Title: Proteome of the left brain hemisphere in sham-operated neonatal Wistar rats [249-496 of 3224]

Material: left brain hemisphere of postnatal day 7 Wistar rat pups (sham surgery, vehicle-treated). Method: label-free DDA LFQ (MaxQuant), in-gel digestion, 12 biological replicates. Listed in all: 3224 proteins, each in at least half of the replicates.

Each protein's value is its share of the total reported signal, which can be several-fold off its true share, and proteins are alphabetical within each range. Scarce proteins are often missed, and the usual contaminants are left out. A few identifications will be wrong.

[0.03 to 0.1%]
Gene or accession	Description
Abat	4-aminobutyrate aminotransferase, mitochondrial
Abr	Active breakpoint cluster region-related protein
Actr2	Actin-related protein 2
Add2	Beta-adducin
Ahcyl1	S-adenosylhomocysteine hydrolase-like protein 1
Ak1	Adenylate kinase isoenzyme 1
Akr1a1	Aldo-keto reductase family 1 member A1
Akr1b1	Aldo-keto reductase family 1 member B1
Alcam	CD166 antigen
Aldh2	Aldehyde dehydrogenase, mitochondrial
Amph	Amphiphysin
Anp32a	Acidic leucine-rich nuclear phosphoprotein 32 family member A
Apoe	Apolipoprotein E
Arpc1a	Actin-related protein 2/3 complex subunit 1A
Atl1	Atlastin-1
Atp2b4	Plasma membrane calcium-transporting ATPase 4
Atp5pb	ATP synthase peripheral stalk subunit b, mitochondrial
Atp5po	ATP synthase peripheral stalk subunit OSCP, mitochondrial
Atp6v0a1	V-type proton ATPase 116 kDa subunit a 1
Atp6v1c1	V-type proton ATPase subunit C 1
Atp6v1e1	V-type proton ATPase subunit E 1
Bcan	Brevican core protein
Bcat1	Branched-chain-amino-acid aminotransferase, cytosolic
Bdh1	D-beta-hydroxybutyrate dehydrogenase, mitochondrial
Bin1	Myc box-dependent-interacting protein 1
Cadm2	Cell adhesion molecule 2
Cadm3	Cell adhesion molecule 3
Calb2	Calretinin
Calm1/Calm3	Calmodulin-1
Capzb	F-actin-capping protein subunit beta
Cask	Peripheral plasma membrane protein CASK
Cat	Catalase
Cdc42	Cell division control protein 42 homolog
Cdc42bpb	Serine/threonine-protein kinase MRCK beta
Cndp2	Cytosolic non-specific dipeptidase
Cnrip1	CB1 cannabinoid receptor-interacting protein 1
Copb1	Coatomer subunit beta
Copb2	Coatomer subunit beta'
Coro1a	Coronin-1A
Cspg4	Chondroitin sulfate proteoglycan 4
Cycs	Cytochrome c, somatic
Dctn2	Dynactin subunit 2
Ddx1	ATP-dependent RNA helicase DDX1
Ddx39b	Spliceosome RNA helicase Ddx39b
Dlat	Dihydrolipoyllysine-residue acetyltransferase component of pyruvate dehydrogenase complex, mitochondrial
Dld	Dihydrolipoyl dehydrogenase, mitochondrial
Dnaja1	DnaJ homolog subfamily A member 1
Dpp3	Dipeptidyl peptidase 3
Dync1i1	Cytoplasmic dynein 1 intermediate chain 1
Dync1li1	Cytoplasmic dynein 1 light intermediate chain 1
Ehd1	EH domain-containing protein 1
Ehd3	EH domain-containing protein 3
Eif3a	Eukaryotic translation initiation factor 3 subunit A
Eif3b	Eukaryotic translation initiation factor 3 subunit B
Eif4a2	Eukaryotic initiation factor 4A-II
Ezr	Ezrin
Farp1	FERM, ARHGEF and pleckstrin domain-containing protein 1
Gars1	Glycine--tRNA ligase
Gfap	Glial fibrillary acidic protein
Gnai2	Guanine nucleotide-binding protein G(i) subunit alpha-2
Gphn	Gephyrin
Gpm6a	Neuronal membrane glycoprotein M6-a
Gsk3b	Glycogen synthase kinase-3 beta
Gstm1	Glutathione S-transferase Mu 1
H1-4	Histone H1.4
H2aj/H2ac25	Histone H2A.J
Hmgb1	High mobility group protein B1
Hnrnpm	Heterogeneous nuclear ribonucleoprotein M
Hp1bp3	Heterochromatin protein 1-binding protein 3
Hyou1	Hypoxia up-regulated protein 1
Idh3a	Isocitrate dehydrogenase [NAD] subunit alpha, mitochondrial
Khsrp	Far upstream element-binding protein 2
Kif21b	Kinesin-like protein KIF21B
Klc1	Kinesin light chain 1
Letm1	Mitochondrial proton/calcium exchanger protein
Lmnb1	Lamin-B1
Lonp1	Lon protease homolog, mitochondrial
Map6	Microtubule-associated protein 6
Mapk1	Mitogen-activated protein kinase 1
Mapre2	Microtubule-associated protein RP/EB family member 2
Msn	Moesin
Nap1l4	Nucleosome assembly protein 1-like 4
Ndrg2	Protein NDRG2
Ndrg3	Protein NDRG3
Ndufs1	NADH-ubiquinone oxidoreductase 75 kDa subunit, mitochondrial
Nedd4	E3 ubiquitin-protein ligase NEDD4
Nefl	Neurofilament light polypeptide
Nptn	Neuroplastin
NP_001004072.2	pyruvate dehydrogenase E1 component subunit alpha, somatic form, mitochondrial precursor
NP_001008282.1	26S proteasome non-ATPase regulatory subunit 3
NP_001034114.2	talin-1
NP_001093979.1	26S protease regulatory subunit 10B
NP_001094004.1	60S ribosomal protein L7
NP_001094189.1	AP-3 complex subunit delta-1
NP_001094304.1	inorganic pyrophosphatase
NP_001094392.1	cAMP-dependent protein kinase catalytic subunit alpha
NP_001099536.1	6-phosphogluconolactonase
NP_001101002.2	AP-3 complex subunit beta-2
NP_001101015.1	importin-7
NP_001101857.2	succinyl-CoA ligase
NP_001128012.1	coatomer subunit alpha
NP_001129214.2	immunity-related GTPase family Q protein
NP_001178895.1	beta-soluble NSF attachment protein
NP_001257914.1	liprin-alpha-3
NP_001258023.1	protein NDRG4 isoform 4
NP_001258313.1	EPM2A-interacting protein 1
NP_036639.2	sodium/potassium-transporting ATPase subunit beta-2
NP_037199.2	dolichyl-diphosphooligosaccharide--protein glycosyltransferase subunit 1 precursor
NP_068837.2	CAP-Gly domain-containing linker protein 2
NP_112620.2	heterogeneous nuclear ribonucleoprotein A/B
NP_445828.1	kinesin-like protein KIF2A
NP_446383.4	septin-5
NP_620800.2	phosphate carrier protein, mitochondrial isoform 2 precursor
NP_741992.2	DNA damage-binding protein 1
NP_981954.2	neural cell adhesion molecule 2 precursor
Oat	Ornithine aminotransferase, mitochondrial
Oga	Protein O-GlcNAcase
Ola1	Obg-like ATPase 1
Otub1	Ubiquitin thioesterase OTUB1
P11517	Hemoglobin subunit beta-2
Pa2g4	Proliferation-associated protein 2G4
Pafah1b1	Platelet-activating factor acetylhydrolase IB subunit alpha
Pak3	Serine/threonine-protein kinase PAK 3
Pc	Pyruvate carboxylase, mitochondrial
Pcyox1	Prenylcysteine oxidase 1
Pdhb	Pyruvate dehydrogenase E1 component subunit beta, mitochondrial
Pebp1	Phosphatidylethanolamine-binding protein 1
Pfkl	ATP-dependent 6-phosphofructokinase, liver type
Pgd	6-phosphogluconate dehydrogenase, decarboxylating
Ppp1ca	Serine/threonine-protein phosphatase PP1-alpha catalytic subunit
Ppp1r7	Protein phosphatase 1 regulatory subunit 7
Ppp2ca	Serine/threonine-protein phosphatase 2A catalytic subunit alpha isoform
Ppp2r2a	Serine/threonine-protein phosphatase 2A 55 kDa regulatory subunit B alpha isoform
Ppp3cb	Serine/threonine-protein phosphatase 2B catalytic subunit beta isoform
Prdx1	Peroxiredoxin-1
Prep	Prolyl endopeptidase
Prkcb	Protein kinase C beta type
Prkcg	Protein kinase C gamma type
Prps1	Ribose-phosphate pyrophosphokinase 1
Psma1	Proteasome subunit alpha type-1
Psmc2	26S proteasome regulatory subunit 7
Psmc3	26S proteasome regulatory subunit 6A
Psmc4	26S proteasome regulatory subunit 6B
Psmd1	26S proteasome non-ATPase regulatory subunit 1
Psmd13	26S proteasome non-ATPase regulatory subunit 13
Ptbp2	Polypyrimidine tract-binding protein 2
Purb	Transcriptional regulator protein Pur-beta
Rab14	Ras-related protein Rab-14
Rab1A	Ras-related protein Rab-1A
Rab3a	Ras-related protein Rab-3A
Rab7a	Ras-related protein Rab-7a
Rac1	Ras-related C3 botulinum toxin substrate 1
Ran/Rasl2-9	GTP-binding nuclear protein Ran
Rhoa	Transforming protein RhoA
Rpl3	Large ribosomal subunit protein uL3
Rpl5	Large ribosomal subunit protein uL18
Rpl7a	Large ribosomal subunit protein eL8
Rplp0	Large ribosomal subunit protein uL10
Rpn2	Dolichyl-diphosphooligosaccharide--protein glycosyltransferase subunit 2
Rps2	Small ribosomal subunit protein uS5
Rps3	Small ribosomal subunit protein uS3
Rps4x	Small ribosomal subunit protein eS4
Rps8	Small ribosomal subunit protein eS8
Rtcb	RNA-splicing ligase RtcB homolog
Rtn1	Reticulon-1
Rufy3	Protein RUFY3
Scrn1	Secernin-1
Septin11	Septin-11
Septin3	Neuronal-specific septin-3
Serbp1	SERPINE1 mRNA-binding protein 1
Set	Protein SET
Sh3gl2	Endophilin-A1
Slc25a5	ADP/ATP translocase 2
Slc8a1	Sodium/calcium exchanger 1
Srcin1	SRC kinase signaling inhibitor 1
Srgap2	SLIT-ROBO Rho GTPase-activating protein 2
Stx1a	Syntaxin-1A
Stx1b	Syntaxin-1B
Sv2a	Synaptic vesicle glycoprotein 2A
Syn2	Synapsin-2
Synj1	Synaptojanin-1
Thop1	Thimet oligopeptidase
Tmod2	Tropomodulin-2
Tnr	Tenascin-R
Tomm70	Mitochondrial import receptor subunit TOM70
Trim2	Tripartite motif-containing protein 2
Trim28	Transcription intermediary factor 1-beta
Trim3	Tripartite motif-containing protein 3
Trio	Triple functional domain protein
Tuba1b	Tubulin alpha-1B chain
Tuba4a	Tubulin alpha-4A chain
Tufm	Elongation factor Tu, mitochondrial
Ubr4	E3 ubiquitin-protein ligase UBR4
Uggt1	UDP-glucose:glycoprotein glucosyltransferase 1
Vamp2	Vesicle-associated membrane protein 2
Vapa	Vesicle-associated membrane protein-associated protein A
Vars1	Valine--tRNA ligase
Vat1	Synaptic vesicle membrane protein VAT-1 homolog
Vcl	Vinculin
Vdac2	Non-selective voltage-gated ion channel VDAC2
Wasf1	Actin-binding protein WASF1
XP_002729444.2	plexin-A1
XP_006229739.1	phosphatidylinositol-binding clathrin assembly protein isoform X9
XP_006233219.1	WD repeat-containing protein 47 isoform X6
XP_006235710.1	exportin-2 isoform X1
XP_006236906.3	poly(rC)-binding protein 1
XP_006237866.1	V-type proton ATPase subunit H isoform X2
XP_006241513.1	methionine--tRNA ligase, cytoplasmic isoform X1
XP_006245228.1	actin-related protein 2/3 complex subunit 2 isoform X1
XP_006246402.2	annexin A6 isoform X1
XP_006246672.1	phosphoribosylformylglycinamidine synthase isoform X1
XP_006247050.1	26S proteasome non-ATPase regulatory subunit 11 isoform X1
XP_006250058.1	ATP-dependent RNA helicase A isoform X2
XP_006254906.1	asparagine--tRNA ligase, cytoplasmic isoform X1
XP_006256911.1	neuronal membrane glycoprotein M6-b isoform X1
XP_008761205.1	MICOS complex subunit Mic60 isoform X11
XP_008764582.1	dmX-like protein 2 isoform X4
XP_008764626.1	talin-2 isoform X2
XP_017450571.1	plectin isoform X1
XP_017451733.1	band 4.1-like protein 3 isoform X23
XP_017452113.1	vigilin isoform X1
XP_017453673.1	eukaryotic translation initiation factor 4 gamma 1 isoform X2
XP_017454022.2	probable E3 ubiquitin-protein ligase HECTD4 isoform X8
XP_038936035.1	early endosome antigen 1 isoform X4
XP_038936818.1	RNA-binding protein FUS isoform X2
XP_038938141.1	interleukin enhancer-binding factor 3 isoform X6
XP_038938347.1	neogenin isoform X8
XP_038939296.1	aspartyl aminopeptidase isoform X2
XP_038942280.1	unconventional myosin-XVIIIa isoform X20
XP_038946844.1	glucose 1,6-bisphosphate synthase isoform X1
XP_038947246.1	neuron navigator 1 isoform X1
XP_038947725.1	AP-1 complex subunit beta-1 isoform X3
XP_038948986.1	calcium-dependent secretion activator 1 isoform X17
XP_038951218.1	ATP synthase subunit gamma, mitochondrial isoform X3
XP_038955792.1	probable ubiquitin carboxyl-terminal hydrolase FAF-X isoform X3
XP_038956034.1	neuronal migration protein doublecortin isoform X1
XP_038957933.1	heat shock 70 kDa protein 4L isoform X1
XP_038962732.1	cytoskeleton-associated protein 5 isoform X2
XP_038964037.1	cysteine--tRNA ligase, cytoplasmic isoform X2
XP_038965625.1	TAR DNA-binding protein 43 isoform X1
XP_038967365.1	receptor-type tyrosine-protein phosphatase delta isoform X22
XP_038968414.1	cytoplasmic FMR1-interacting protein 1 isoform X2
XP_038968607.1	neuronal cell adhesion molecule isoform X9
XP_038968724.1	protein transport protein Sec23A isoform X1
XP_221132.5	(E3-independent) E2 ubiquitin-conjugating enzyme isoform X1
XP_224534.8	importin-5 isoform X1
XP_344572.7	G protein-regulated inducer of neurite outgrowth 1
Ybx1	Y-box-binding protein 1